Title: fxr1 (RNA-binding protein FXR1) in Danio rerio

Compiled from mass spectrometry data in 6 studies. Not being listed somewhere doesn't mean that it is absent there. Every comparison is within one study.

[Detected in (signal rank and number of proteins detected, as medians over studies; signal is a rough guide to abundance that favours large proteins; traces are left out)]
larval trunk  no. 1300 of 5700 (1 study)
ventricle  no. 1400 of 5000 (1 study)
atrium  no. 1500 of 5300 (1 study)
embryo  no. 2000 of 5700 (2 studies, 1900 to 2200)
larva  no. 2500 of 6000 (1 study)
PAC2 cells  no. 3300 of 6400 (1 study)

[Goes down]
zebrafish PAC2 embryonic cell line cultured cells; day 28 (late stationary phase) vs day 4 (early exponential phase): 1.6-fold (n=3)